## Macaca mulatta SLC1A3 (Amino acid transporter)

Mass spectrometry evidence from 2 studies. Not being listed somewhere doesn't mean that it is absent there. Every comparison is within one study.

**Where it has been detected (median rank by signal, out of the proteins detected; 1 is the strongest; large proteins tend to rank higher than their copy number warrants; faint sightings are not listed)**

- primary visual cortex — rank 35 of 1200 (1 study)
- entorhinal cortex — rank 47 of 1300 (1 study)
- supramarginal gyrus — rank 100 of 6200 (1 study)
- hippocampus — rank 120 of 5800 (1 study)
- frontal pole — rank 130 of 6000 (1 study)
- superior temporal gyrus — rank 140 of 6000 (1 study)
- hypothalamus — rank 140 of 6100 (1 study)
- dorsolateral prefrontal cortex — rank 77 of 1100 (1 study)